RET3, Coatomer subunit zeta in Saccharomyces cerevisiae

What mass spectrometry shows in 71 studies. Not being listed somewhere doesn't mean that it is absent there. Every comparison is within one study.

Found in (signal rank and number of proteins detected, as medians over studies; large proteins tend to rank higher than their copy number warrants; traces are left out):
- cultured cells | rank 1000 of 3200 (67 studies, middle half 820 to 1400)
- meiotic cells | rank 1300 of 2600 (1 study)
- colonies | rank 1500 of 2500 (1 study)

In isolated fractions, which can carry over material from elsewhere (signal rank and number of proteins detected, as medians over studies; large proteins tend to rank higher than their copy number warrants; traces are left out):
- cultured cells, cytosol | rank 630 of 2600 (1 study)
- cultured cells, 78,000 g pellet | rank 730 of 2800 (1 study)
- cultured cells, 24,000 g pellet | rank 840 of 3400 (1 study)

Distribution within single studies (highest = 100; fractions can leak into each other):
- fractions of cultured cells: cytosol 100, 24,000 g pellet 72, 78,000 g pellet 65, 1,000 g pellet 62, down to 6,000 g pellet 42

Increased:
- Saccharomyces cerevisiae cells; Hsf1 depletion with Msn2/Msn4 deletion vs wild type, at 37 °C for 60 min: 2.8x (n=3)

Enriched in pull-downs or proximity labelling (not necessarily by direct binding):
- anti-GFP pull-downs from rapamycin-treated Saccharomyces cerevisiae cells; eGFP-Atg8 pull-down vs untagged control: 3.3x (n=4)